Title: 60S ribosomal protein L12 (LOC100811654), Glycine max

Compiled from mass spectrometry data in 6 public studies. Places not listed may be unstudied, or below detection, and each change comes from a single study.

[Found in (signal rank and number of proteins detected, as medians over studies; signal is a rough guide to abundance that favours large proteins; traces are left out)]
- tofu [no. 93 of 1300 (1 study)]
- miso (microbial community with Glycine max) [no. 220 of 1200 (1 study)]
- tempeh (microbial community with Glycine max) [no. 230 of 1100 (1 study)]
- leaf [no. 330 of 1800 (3 studies, 280 to 910)]
- leaf (Glycine max with Tetranychus urticae) [no. 290 of 840 (1 study)]
- radicle [no. 1300 of 3100 (1 study)]
- root [no. 2600 of 5500 (1 study)]

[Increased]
- roots including hypocotyl of 4-day-old soybean seedlings, cultivar Enrei; flooding (2 days) vs non-flooded, in wild type: quantified only in WT flooded (n=3)